## BP1532 (Amino acid-binding periplasmic protein), Bordetella pertussis [Q7VY31]

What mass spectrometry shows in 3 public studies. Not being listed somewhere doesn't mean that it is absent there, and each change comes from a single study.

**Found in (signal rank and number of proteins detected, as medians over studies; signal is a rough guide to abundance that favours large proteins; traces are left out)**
* cultured cells [#680 of 1900 (2 studies, 260 to 1100)]

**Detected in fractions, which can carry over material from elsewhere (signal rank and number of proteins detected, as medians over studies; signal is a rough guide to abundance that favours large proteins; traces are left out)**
* cultured cells, culture medium [#54 of 710 (1 study)]

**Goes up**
* Bordetella pertussis Tohama I cultured in Steiner-Scholte medium; hfq deletion vs wild type, both in iron-replete medium: 5.7× (n=4)
* Bordetella pertussis Tohama I cultured in Steiner-Scholte medium; hfq deletion vs wild type, both in iron-depleted medium: 8.4× (n=4)
* Bordetella pertussis Tohama I bacterial cells grown in Stainer-Scholte medium; JN1 rplN 5'-UTR mutant vs wild type: 2.2× (n=3)
* TCA-precipitated culture supernatant of Bordetella pertussis Tohama I grown in Stainer-Scholte medium; JN1 rplN 5'-UTR mutant vs wild type: 1.9× (n=3)

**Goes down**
* Bordetella pertussis Tohama I cultured in Steiner-Scholte medium; iron-depleted vs iron-replete medium, wild type: 11× (n=4)
* Bordetella pertussis Tohama I cultured in Steiner-Scholte medium; iron-depleted vs iron-replete medium, hfq mutant: 7.9× (n=4)